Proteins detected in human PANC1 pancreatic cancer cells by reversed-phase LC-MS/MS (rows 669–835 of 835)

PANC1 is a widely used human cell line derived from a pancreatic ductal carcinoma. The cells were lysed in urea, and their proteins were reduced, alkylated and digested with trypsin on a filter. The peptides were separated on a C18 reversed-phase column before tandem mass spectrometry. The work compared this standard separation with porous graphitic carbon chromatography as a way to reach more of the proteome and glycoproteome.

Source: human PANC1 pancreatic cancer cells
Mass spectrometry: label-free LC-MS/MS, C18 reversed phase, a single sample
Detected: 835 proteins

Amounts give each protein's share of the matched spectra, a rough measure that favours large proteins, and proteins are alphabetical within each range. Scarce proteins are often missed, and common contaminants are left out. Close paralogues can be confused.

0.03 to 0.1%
ADGRE5
CSTF3
CTTN
ECE1
ERH
KPNA1
KRR1
NDUFA9
PSMC5
RBM25
RHOT2
RNPS1
RPL14
RPL15
RPL18
RPL24
RPS25
RPS6
SNU13
TARDBP
VAMP3

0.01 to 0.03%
ACOX1
ALDH1B1
ALDH3A2
ALDH7A1
ANXA1
AP2A1
ARPC1B
ARPC4
ATAD1
ATP5F1D
ATP6AP2
CAPZA2
CCT5
CD47
CDK5RAP3
CHCHD3
CISD1
CISD2
CLPB
CLPX
CLTB
COX15
COX6B1
COX6C
CPSF2
CPSF6
CRYZ
CSTF2
CTBP2
CTSA
CTSB
DARS2
DDX1
DNAJA3
DST
DYNLL1
EIF2S1
EIF6
EMG1
EPB41L2
EPHX1
ERGIC1
ESYT2
FAM3C
FKBP8
GATD3
GDI2
GLRX3
GNA14/GNA11
GNL3
GOT2
GSTP1
H1-0
HDAC1
HDHD5
HIBADH
HMGN2
IGF2BP3
IKBIP
ITPR3
IVD
LAMTOR1
LAP3
LBR
LPCAT1
LUC7L3
MAGOH/MAGOHB
MCM6
MRPL19
MRPL3
MRPL47
MRPS23
MRPS35
MRPS5
MRTO4
MYO6
NAP1L1
NAPA
NASP
NDUFA4
NDUFA8
NDUFB5
NDUFS5
NDUFS8
NDUFV2
NIP7
NOL6
NRAS
NSF
NUCB1
NUCB2
NUP85
NUP98
PCBP1
PCNA
PGRMC1
PRP4K
PRPF6
PSMA2
PSMA3
PSMA4
PSMB7
PSMC2
PSMD4
PTCD3
PWP2
QARS1
RALA
RARS1
RBM8A
RER1
RHOA
RPL11
RPL19
RPL27A
RPS10
RPS20
SAP18
SDF4
SEC61B
SEC62
SET
SF3A2
SKP1
SLC12A7
SLC1A5
SNRNP40
SRSF9
SSBP1
SSR1
STIM1
SUCLA2
THOC1
THOC2
TIMM13
TKT
TMED7
TMEM33
TMX3
TXNDC12
UBA1
UQCRB
UQCRH
VAMP7
WDR12
ZFR